Title: Labeo rohita ROHU_028433 – Actin-depolymerizing factor [A0A498M1X6]

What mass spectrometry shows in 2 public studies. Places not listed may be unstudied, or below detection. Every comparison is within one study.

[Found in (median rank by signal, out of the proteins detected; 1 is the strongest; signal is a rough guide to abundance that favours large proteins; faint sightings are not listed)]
  kidney [rank 75 of 820 (1 study)]
  intestine [rank 130 of 2000 (1 study)]
  kidney (Labeo rohita with Edwardsiella tarda) [rank 310 of 660 (1 study)]